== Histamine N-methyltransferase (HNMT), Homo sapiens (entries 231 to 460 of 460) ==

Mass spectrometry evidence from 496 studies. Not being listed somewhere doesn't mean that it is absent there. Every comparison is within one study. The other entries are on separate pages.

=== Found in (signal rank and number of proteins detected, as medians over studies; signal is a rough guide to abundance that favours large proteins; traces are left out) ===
fibroblasts (Homo sapiens with Murine respirovirus)  rank 3400 of 7300 (1 study)
premotor cortex  rank 2500 of 3700 (1 study)
perirhinal cortex  rank 2900 of 4900 (1 study)
embryoid bodies  rank 3500 of 7200 (1 study)
fibroblasts  rank 3500 of 7300 (1 study)
Hep3B2.1-7 cells  rank 3400 of 6600 (1 study)
heart  rank 2700 of 4200 (1 study)
OE33 cells  rank 2500 of 3700 (1 study)
iPSC-derived myoblasts  rank 3200 of 5700 (1 study)
valve interstitial cells  rank 3700 of 7600 (1 study)
craniopharyngioma  rank 3100 of 5300 (1 study)
MRC-5 cells  rank 3300 of 5900 (1 study)
MCF7 cells  rank 3700 of 7500 (6 studies, 1400 to 4700)
MDA-MB-231 cells  rank 3400 of 6300 (14 studies, middle half 2700 to 3900)
ARPE-19 cells  rank 3400 of 6600 (2 studies, 3200 to 3700)
midbrain organoids  rank 3400 of 6300 (1 study)
HPAC cells  rank 3300 of 6100 (1 study)
iPSC-derived astrocytes (Homo sapiens with JC polyomavirus)  rank 3700 of 7600 (1 study)
dental pulp stem cells  rank 2900 of 4400 (1 study)
right atrial appendage  rank 2700 of 3900 (1 study)
CD34+ hematopoietic stem/progenitor cells  rank 3700 of 7000 (1 study)
MRC-5 cells (Homo sapiens with Simian adenovirus Y25 with Severe acute respiratory syndrome coronavirus 2)  rank 3400 of 5900 (1 study)
HFFF2 cells  rank 3700 of 6700 (1 study)
U-87 MG cells  rank 3800 of 7400 (3 studies, 1500 to 5500)
iPSC-derived cardiomyocytes  rank 3500 of 6000 (1 study)
AGS cells  rank 3300 of 5300 (3 studies, 3200 to 3300)
brain organoids (Homo sapiens with Oropouche virus)  rank 3300 of 5200 (1 study)
hESC-derived organoids  rank 3900 of 7200 (1 study)
MOLM-13 cells  rank 4000 of 7600 (2 studies, 3000 to 5000)
A-498 cells  rank 4000 of 7400 (1 study)
TT cells  rank 4200 of 8100 (1 study)
interventricular septum  rank 3400 of 5400 (1 study)
renal proximal tubular epithelial cells  rank 4100 of 7500 (1 study)
enteroids  rank 3700 of 6300 (1 study)
medulloblastoma tumor  rank 4300 of 8300 (1 study)
SaOS-2 cells  rank 4000 of 7000 (1 study)
SK-MEL-147 cells  rank 4200 of 8000 (1 study)
peripheral blood mononuclear cells  rank 3700 of 6100 (4 studies, 1500 to 4200)
osteosarcoma cells  rank 4000 of 7100 (1 study)
HFFF-TERT fibroblasts (Homo sapiens with human cytomegalovirus)  rank 4100 of 7300 (1 study)
leukemic stem/progenitor cells  rank 4300 of 7800 (1 study)
mobilized peripheral blood CD34+ cells  rank 4400 of 8300 (1 study)
medulloblastoma  rank 4300 of 7700 (2 studies)
bone marrow plasma cells  rank 3800 of 5900 (1 study)
luminal progenitor cells  rank 3700 of 5800 (1 study)
skin organoid epidermis  rank 4100 of 7100 (1 study)
MFM223 and MDA-MB-231 cells  rank 4100 of 6900 (1 study)
mesangial cells  rank 4100 of 6800 (1 study)
SKM-1 cells  rank 3800 of 6000 (1 study)
LPS141 cells  rank 4500 of 8200 (1 study)
ML-2 cells  rank 3800 of 5800 (1 study)
cancer cell lines  rank 4000 of 6600 (1 study)
293T cells  rank 4300 of 7600 (1 study)
KM12L4a cells  rank 3700 of 5600 (1 study)
293T cells (Homo sapiens with Severe acute respiratory syndrome coronavirus 2)  rank 4400 of 7600 (1 study)
A549 cells  rank 4300 of 7300 (2 studies, 3900 to 4700)
renal proximal tubular epithelial cells (Homo sapiens with BK polyomavirus)  rank 4400 of 7500 (1 study)
LM2 cells  rank 4300 of 7400 (1 study)
dermal fibroblasts  rank 3900 of 6100 (4 studies, 2100 to 5400)
placenta barrier model  rank 4200 of 7000 (1 study)
SK-BR-3 cells  rank 3800 of 5600 (1 study)
urothelial cells  rank 4400 of 7500 (1 study)
EBC-1 cells  rank 4300 of 7100 (1 study)
RCC4 cells  rank 4100 of 6300 (1 study)
HAP1 cells  rank 4500 of 7400 (6 studies, 3000 to 5200)
jejunal enteroids  rank 4300 of 6700 (1 study)
GP2d cells  rank 4100 of 6200 (1 study)
cardiac organoids  rank 4200 of 6600 (1 study)
DKFZ-BT66 cells  rank 3900 of 5700 (1 study)
MCF7 and T47D cells  rank 4500 of 7400 (1 study)
mesenchymal stem cells  rank 4600 of 7500 (1 study)
HCCLM3 cells  rank 4100 of 5800 (1 study)
urothelial cells (Homo sapiens with BK polyomavirus)  rank 4700 of 7500 (1 study)
NCI-H1975 cells  rank 4800 of 7900 (1 study)
A549-ACE2 cells (Homo sapiens with Severe acute respiratory syndrome coronavirus 2)  rank 4300 of 6300 (1 study)
SNU-423 cells  rank 4400 of 6600 (1 study)
foreskin fibroblasts  rank 4700 of 7200 (1 study)
U2OS cells  rank 4800 of 7500 (4 studies, 3700 to 5500)
A549-ACE2 cells  rank 4400 of 6300 (1 study)
cerebral organoids  rank 4600 of 6900 (2 studies, 4000 to 5300)
K562 cells  rank 4900 of 7500 (3 studies, 3200 to 5200)
SK-MEL-28 cells  rank 5900 of 11000 (1 study)
HFFF-TERT fibroblasts (Homo sapiens with Human betaherpesvirus 5)  rank 5000 of 7800 (1 study)
MIA PaCa-2 cells  rank 4700 of 7000 (3 studies, 3700 to 4900)
KM12C cells  rank 4700 of 6800 (1 study)
embryonic stem cells  rank 5200 of 8100 (2 studies, 4800 to 5600)
SK-N-BE(2) cells  rank 5100 of 7600 (1 study)
induced pluripotent stem cells  rank 5200 of 7700 (3 studies, 3400 to 5900)
PSN1 cells  rank 5700 of 8900 (1 study)
SU.86.86 cells  rank 5500 of 7900 (1 study)
HUVEC  rank 5800 of 8900 (2 studies, 5300 to 6400)
HEK293 cells  rank 6500 of 11000 (1 study)
aortic endothelial cells  rank 5900 of 8600 (1 study)
1321N1 cells  rank 6900 of 11000 (1 study)

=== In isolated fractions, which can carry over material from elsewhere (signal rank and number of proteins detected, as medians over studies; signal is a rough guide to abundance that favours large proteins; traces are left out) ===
liver, RIPA-soluble fraction  rank 300 of 2200 (1 study)
liver, S9 fraction  rank 250 of 850 (1 study)
seminal plasma, extracellular vesicles  rank 420 of 2200 (1 study)
bronchoalveolar lavage fluid, depleted of abundant proteins  rank 440 of 1700 (1 study)
hippocampus, RIPA buffer extract  rank 860 of 4200 (1 study)
hippocampus, lysis buffer extract  rank 910 of 4300 (1 study)

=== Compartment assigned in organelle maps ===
cytosol  NCI-H2009 cells, U2OS cells, SGBS adipocytes, SGBS preadipocytes, iPSC-CMs

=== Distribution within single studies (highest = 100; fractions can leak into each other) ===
liver cancer cell lines 100, large intestine cancer cell lines 87, stomach cancer cell lines 64, thyroid cancer cells 41, down to pleura cancer cell lines 5
HCC1569 cells 100, SK-BR-3 cells 76, HCC70 cells 46, HCC1954 cells 27, down to HCC1187 cells 16
MDA-MB-157 cells 100, HCC1143 cells 69, CAL-51 cells 59, SUM149PT cells 54, down to BT-20 cells 21
MDA-MB-468 cells 100, HCC2157 cells 71, MDA-MB-231 cells 67, HCC1937 cells 41, down to BT-549 cells 17
hepatocytes 100, Kupffer cells 9
induced pluripotent stem cells 100, embryoid bodies 98, foreskin fibroblasts 56
HT-29 cells 100, induced pluripotent stem cells 39, RKO cells 6
embryoid bodies 100, foreskin fibroblasts 74, embryonic stem cells 56
embryoid bodies 100, foreskin fibroblasts 43, embryonic stem cells 32
OCI-AML3 cells 100, MM1 cells 70, OCI-AML2 cells 63, Mono-Mac-6 cells 60, down to U-937 cells 8
SK-MEL-3 cells 100, G-361 cells 52, RPMI-7951 cells 51, A375 cells 23, down to SK-MEL-1 cells 4
TT cells 100, SU.86.86 cells 42
adipocytes 100, white adipose tissue 54, stromal vascular fraction 34
HepG2 cells 100, SNU-387 cells 94, Huh7 cells 66, PLC/PRF/5 cells 53, down to HLE cells 1
SK-MEL-2 cells 100, SK-MEL-147 cells 60, LPS141 cells 57, MCF7 cells 48, down to K562 cells 29
AsPC-1 cells 100, Panc 10.05 cells 62, HPAC cells 48, MIA PaCa-2 cells 15, down to SW1990 cells 7
HepG2 cells 100, U2OS cells 1, MCF7 cells 1, RKO cells 1, down to Jurkat cells 1
HepG2 cells 100, SNU-387 cells 93, Huh7 cells 66, PLC/PRF/5 cells 53, down to HLE cells 1
NOMO-1 cells 100, K562 cells 46

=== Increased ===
bleomycin (60 ug/mL, 72 h) vs DMSO control — human A549 lung adenocarcinoma cells — 1.7-fold (n=5)
osteogenic induction for 14 days vs growth medium (day 0), mock control cells — human ASC/TERT1 adipose-derived mesenchymal stem cells carrying an empty vector — 5.2-fold (n=3)
osteogenic induction for 14 days vs growth medium (day 0), control shRNA cells — human ASC/TERT1 adipose-derived mesenchymal stem cells carrying a control shRNA vector — 4.7-fold (n=3)
SARS-CoV-2 infection (24 h) vs mock — human Calu-3 cells — 2.3-fold (n=3)
differentiated cells vs stem cells — differentiated epithelial cells of human colon organoids grown in vitro vs stem cells of human colon organoids grown in vitro — 1.7-fold (n=3)
cortical organoids (IDMA medium) vs undifferentiated iPSCs — 10-week cortical organoids differentiated from human induced pluripotent stem cells vs human induced pluripotent stem cells (UCLiOO017-A-1 line) — quantified only in IDMA organoid (n=3)
cortical organoids (BrainPhys medium) vs undifferentiated iPSCs — 10-week cortical organoids differentiated from human induced pluripotent stem cells vs human induced pluripotent stem cells (UCLiOO017-A-1 line) — quantified only in BrainPhys organoid (n=3)
FBL knockdown vs scrambled control, 96 h — cultured human cells — 1.3-fold (n=3)
STM METTL3 inhibitor vs DMSO — secreted proteins in conditioned medium of cultured human cells — 1.5-fold (n=4)
conversion into adipocyte-like cells vs non-converted fibroblasts — normal human dermal fibroblasts cultured in vitro — 2.6-fold (n=6)
embryoid body differentiation vs undifferentiated stem cells — embryoid bodies differentiated from human H9 embryonic stem cells vs human H9 embryonic stem cells — 1.5-fold (n=3)
embryoid body differentiation vs undifferentiated stem cells — embryoid bodies differentiated from human HS980 embryonic stem cells vs human HS980 embryonic stem cells — 2.8-fold (n=3)
gefitinib-resistant HCC827/GR vs parental HCC827 — human HCC827 lung adenocarcinoma cells — 3.4-fold (n=3)
KRAS G13D vs wild-type KRAS expression — human HEK293 Flp-In T-REx cells with tetracycline-induced KRAS-APEX2 fusion — 2.2-fold (n=3)
ATP5F1B knockout vs wild type — human HEK293 cells — quantified only in ATP5F1B KO (n=3)
replicative senescent vs proliferative — NP-40-soluble fraction of human IMR90 lung fibroblasts — 1.6-fold (n=4)
serum starvation (0.01% FBS, 1 day) vs complete medium — proliferative early-passage human IMR90 lung fibroblasts — 4.3-fold (n=3)
replicative senescent vs proliferative cells — human IMR90 lung fibroblasts — 1.6-fold (n=4)
day 60 vs day 5 of maturation, cTnC D65A mutant — human iPSC-derived cardiomyocytes — 8.5-fold (n=3)
day 17 of differentiation vs day 0 — human induced pluripotent stem cells differentiated into keratinocytes in culture — 6.4-fold (n=5)
apical-out suspension culture vs Matrigel culture, both in differentiation medium for 6 days — human jejunal enteroids derived from adult stem cells — 2.7-fold (n=4)
STARD7 shRNA knockdown vs control shRNA — human MCF7 breast cancer cells — 1.6-fold (n=3)
3T3-L1A-derived extracellular vesicles (2 µg/ml, 48 h) vs untreated — human MCF-7 breast cancer cells — 1.6-fold (n=9)
palbociclib (7 days) vs DMSO, in serum-containing medium — human MDA-MB-231 breast cancer cells — 1.3-fold (n=2)
M2a (M-CSF, then IL-4 and IL-13) vs M1 (GM-CSF, then LPS and IFN-γ) — primary human monocyte-derived macrophages differentiated in vitro from blood CD14+ monocytes — 3.1-fold (n=4)
M2c (M-CSF, then IL-10) vs M1 (GM-CSF, then LPS and IFN-γ) — primary human monocyte-derived macrophages differentiated in vitro from blood CD14+ monocytes — 4.6-fold (n=4)
CAF-induced MDSC vs immature dendritic cells — monocyte-derived myeloid cells from healthy human blood donors — 2.7-fold (n=3)
day 10 vs day 1 of differentiation, without IGF1 — primary human myotubes differentiated in culture from skeletal muscle myoblasts in serum-free medium — 2.1-fold (n=4)
day 120 vs day 40 in hSYN1::dTomato+ neurons — hSYN1::dTomato-positive cells FACS-sorted from telencephalic organoids grown from human H9 dual reporter stem cells — 3.6-fold (n=3)
RMC-7977 (168 h) vs DMSO — human PANC-1 pancreatic cancer cells — 2-fold (n=3)
day 59 duct-like organoids vs day 13 pancreatic progenitors — pancreatic cells differentiated in vitro from human embryonic stem cell line HUES8 — 3.9-fold (n=3)
day 3 vs day 0 of neuronal induction, 2D culture — human ReNcell neural stem cells differentiated into neurons — 1.7-fold (n=2)
day 8 vs day 0 of neuronal induction, 2D culture — human ReNcell neural stem cells differentiated into neurons — 2.9-fold (n=2)
day 18 vs day 0 of neuronal induction, 2D culture — human ReNcell neural stem cells differentiated into neurons — 3.2-fold (n=2)
day 3 vs day 0 of neuronal induction, 3D culture — human ReNcell neural stem cells differentiated into neurons — 1.6-fold (n=2); this study has 2 more such comparisons
HFrEF with right ventricular dysfunction vs non-failing donor hearts — right ventricular myocardium of human hearts — 1.9-fold (n=10)
hypoxia vs normoxia, both at pH 7.4 — human SW1222 colorectal cancer cells — 1.8-fold (n=3)
day 90 vs day 60 — intact dorsal forebrain-enriched telencephalic organoids grown from human H9 embryonic stem cells — 1.8-fold (n=3)
semantic dementia vs non-demented controls — laser-microdissected grey matter of temporal cortex from human post-mortem brain — 2.1-fold (n=22)
early-onset Alzheimer's disease vs age-matched cognitively unimpaired younger controls — post-mortem middle temporal lobe grey matter from human donors — 1.7-fold (n=11)
prostratin vs untreated — human U1 promonocytic cells latently infected with HIV-1 — 1.4-fold (n=3)

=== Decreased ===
adrenocortical tumour vs normal adrenal tissue — adrenal gland tissue from children — 1.9-fold (n=32)
term vs second trimester gestation — extracellular vesicles isolated from human amniotic fluid — 1.9-fold (n=6)
Crohn's disease affected area vs control — ascending colon biopsies from pediatric patients — 2.4-fold (n=32)
ulcerative colitis affected area vs control — ascending colon biopsies from pediatric patients — 1.8-fold (n=30)
ARDS vs healthy control — sorted CD14++CD16- classical blood monocytes of adults — 9.8-fold (n=4)
triple-negative breast tumor vs matched adjacent non-tumor tissue — surgically resected breast tissue from patients with triple-negative breast cancer — 1.6-fold (n=9)
ancestral SARS-CoV-2 (7 days) vs UV-inactivated ancestral virus — human Calu-3 lung adenocarcinoma cells — 1.5-fold (n=3)
ancestral SARS-CoV-2 (7 days) vs not infected — human Calu-3 lung adenocarcinoma cells — 1.4-fold (n=3)
alpha variant SARS-CoV-2 (7 days) vs not infected — human Calu-3 lung adenocarcinoma cells — 1.6-fold (n=3)
colorectal cancer tumor vs adjacent normal tissue — colon tissue from colorectal cancer patients — 1.5-fold (n=45)
Barrett's esophagus vs normal esophagus — esophageal biopsies from humans — 5.6-fold (n=5)
STIL vs FOXJ1-negative epithelium — laser-microdissected epithelial cells from human fallopian tube lesions and high-grade serous carcinoma — 1.5-fold (n=8)
invasive carcinoma vs FOXJ1-negative epithelium — laser-microdissected epithelial cells from human fallopian tube lesions and high-grade serous carcinoma — 2.1-fold (n=6)
PNPLA3-I148M vs wild-type PNPLA3 — human Hep3B hepatoma cells with endogenous PNPLA3 (HiBiT-tagged) — 1.6-fold (n=8)
PNPLA3-I148M vs wild-type PNPLA3, both treated with oleic acid for 16 h — human Hep3B hepatoma cells with endogenous PNPLA3 (HiBiT-tagged) — 1.4-fold (n=8)
MG132 (from 2 h after infection) vs no MG132, in vaccinia virus infection at 12 h — human HFFF-TERT fibroblasts — 1.5-fold (n=3)
day 7 of neuronal induction vs undifferentiated iPSCs — human iPSC-derived cells carrying doxycycline-inducible NGN2, cultured feeder-free — 5.2-fold (n=3)
day 14 of neuronal induction vs undifferentiated iPSCs — human iPSC-derived cells carrying doxycycline-inducible NGN2, cultured feeder-free — 4.3-fold (n=3)
chronic BRAF-inhibitor resistant vs parental, both DMSO-treated — human K029A melanoma cells — 1.7-fold (n=3)
imatinib-resistant ImR vs parental K562, both drug-free — human K562 chronic myeloid leukemia cells and their imatinib-resistant derivative ImR — 2-fold (n=4)
chromophobe renal cell carcinoma tumour vs adjacent healthy kidney tissue — adjacent non-tumour kidney tissue from patients with chromophobe renal cell carcinoma — 2.9-fold (n=10)
hepatocellular carcinoma tumor vs adjacent non-tumor tissue — liver tissue from patients with hepatocellular carcinoma — 1.8-fold (n=124)
lymphocyte-rich hepatocellular carcinoma vs adjacent normal tissue — formalin-fixed paraffin-embedded liver tissue from patients with hepatocellular carcinoma — 2.2-fold (n=13)
hepatocellular carcinoma tumor vs adjacent non-tumorous liver — immune cell-depleted cell pellets (tumor, hepatocyte and stromal cells) from liver tissue of patients with hepatocellular carcinoma — 2.3-fold (n=29)
squamous cell carcinoma vs adenocarcinoma — early-stage non-small cell lung cancer tumours — 1.5-fold (n=32)
large cell carcinoma vs adenocarcinoma — early-stage non-small cell lung cancer tumours — 1.3-fold (n=22)
large cell neuroendocrine carcinoma vs adenocarcinoma — early-stage non-small cell lung cancer tumours — 1.7-fold (n=10)
M1 macrophages vs monocytes — monocyte-derived myeloid cells from healthy human blood donors vs monocytes from healthy human blood donors — 2.6-fold (n=3)
long-term estrogen-deprived (LTED) vs parental, both serum-starved and unstimulated — human MCF7 breast cancer cells — quantified only in parental 0 min (n=3)
tamoxifen-resistant (TAMR) vs parental, both serum-starved and unstimulated — human MCF7 breast cancer cells — 11-fold (n=3)
long-term estrogen-deprived (LTED) cells in their own estrogen-free medium vs parental cells in normal medium — human MCF7 breast cancer cells — quantified only in parental (n=3)
tamoxifen-resistant (TAMR) cells with 4-hydroxytamoxifen vs parental cells in normal medium — human MCF7 breast cancer cells — 5.9-fold (n=3)
long-term estrogen deprivation vs parental regular medium — human MCF7 breast cancer cells — 8.7-fold (n=3)
doxycycline-induced EWSR1-FLI1 knockdown vs untreated — human MHH-ES-1 Ewing sarcoma cells with doxycycline-inducible EWSR1-FLI1 shRNA — 1.8-fold (n=3)
LPS (100 ng/ml, 4 h) vs unstimulated — CD14+ monocytes purified from human peripheral blood and cultured 4 h in RPMI with 5% FCS — 2-fold (n=5)
M1 polarization (LPS + IFN-gamma) vs M2 polarization (IL-4 + IL-13) — in vitro polarized macrophages derived from blood monocytes of healthy donors — 1.9-fold (n=3)
IGF1 supplementation vs none, day 5 of differentiation — primary human myotubes differentiated in culture from skeletal muscle myoblasts in serum-free medium — 2.2-fold (n=4)
IGF1 supplementation vs none, day 9 of differentiation — primary human myotubes differentiated in culture from skeletal muscle myoblasts in serum-free medium — 2.4-fold (n=4)
48 h after enzymatic dissociation vs undissociated monolayer — human induced pluripotent stem cell-derived retinal pigment epithelium monolayers — 1.5-fold (n=3)
rosiglitazone vs DMSO (8 days) — in vitro differentiated human SGBS adipocytes — 1.7-fold (n=3)
10 µM TBBPA vs DMSO (8 days) — in vitro differentiated human SGBS adipocytes — 2-fold (n=4)
10 µM TBBPS vs DMSO (8 days) — in vitro differentiated human SGBS adipocytes — 1.7-fold (n=4)
10 µM TCBPA vs DMSO (8 days) — in vitro differentiated human SGBS adipocytes — 1.9-fold (n=4)
2 days after wounding vs 1 day after wounding — full-thickness skin biopsies from leg wounds of healthy older adults — 1.5-fold (n=14)
7 days after wounding vs 1 day after wounding — full-thickness skin biopsies from leg wounds of healthy older adults — 1.4-fold (n=14)
periprosthetic joint infection vs non-infectious arthroplasty failure — sonicate fluid from arthroplasty components removed at revision surgery from people — 1.5-fold (n=24)
temozolomide for 6 days vs untreated — human U251 glioblastoma cells under continuous temozolomide treatment — 1.7-fold (n=5)
temozolomide for 10 days vs untreated — human U251 glioblastoma cells under continuous temozolomide treatment — 1.8-fold (n=5)
TBXT-inhibiting DARPin D4 vs control DARPin E3_5, both with non-targeting sgRNA — human UM-Chor1 chordoma cells expressing Cas9 — 1.6-fold (n=3)

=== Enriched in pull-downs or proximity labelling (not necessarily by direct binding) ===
TLR7 probe vs IgG control — streptavidin pull-downs of cell-surface proximity-labelled human MEL562 melanoma cells — 7-fold (n=3)
3D spheres enriched for cancer stem cells vs adherent 2D culture — primary high-grade serous ovarian cancer cells derived from patient ascites and cultured ex vivo — 2.2-fold (n=10)

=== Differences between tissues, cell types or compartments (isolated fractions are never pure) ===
primary adipocytes vs stromal vascular fraction — Homo sapiens — 2.9-fold higher (n=7)
density fraction 4 (endo-lysosomal-enriched EVs) vs fraction 1 (plasma membrane-enriched EVs) — extracellular vesicles isolated by density gradient from postmortem brain tissue of individuals with Alzheimer's disease — 2.5-fold lower (n=8)
density fraction 7 (mitochondria-enriched EVs) vs fraction 4 (endo-lysosomal-enriched EVs) — extracellular vesicles isolated by density gradient from postmortem brain tissue of individuals with Alzheimer's disease — 2.5-fold lower (n=8)
isolated cerebral vessels vs bulk cortical tissue — cortical brain tissue of healthy adult humans — 2.4-fold lower (n=4)
fibroblastic foci vs IPF alveoli — laser-capture microdissected formalin-fixed lung tissue from humans — 3.3-fold lower (n=12)
fibroblasts vs iPSCs — Homo sapiens — 1.8-fold lower (n=3)
HepG2 cells vs PH5CH hepatocytes — Homo sapiens — 20-fold higher (n=3)
HLE cells vs PH5CH hepatocytes — Homo sapiens — 19-fold lower (n=3)
HT-29 cells vs iPSCs — Homo sapiens — 2.6-fold higher (n=3)
Huh-7 Lunet hepatoma cells vs HEK293 cells — Homo sapiens — quantified only in Huh-7 Lunet (n=4)
liver sinusoidal endothelial cells vs hepatocytes — Homo sapiens — quantified only in Hepatocytes (n=3)
monocytes vs CD8+ T cells — Homo sapiens — quantified only in Monocytes (n=4)
hSYN1::dTomato+ neurons vs SOX2::EGFP+ progenitors at day 120 — Homo sapiens — 1.6-fold lower (n=3)
ductal organoids vs exocrine tissue — Homo sapiens — 2.5-fold lower (n=2)
islets vs exocrine tissue, non-pregnant — Homo sapiens — 2.2-fold lower (n=6)
stroma vs tumor epithelium — Homo sapiens — 2.1-fold higher (n=15)
fibroblast-like synoviocytes vs mesenchymal stromal cells — Homo sapiens — 2.2-fold higher (n=5)
white matter vs cortex in control brain — laser-microdissected formalin-fixed post-mortem human brain tissue — 3.3-fold higher (n=3)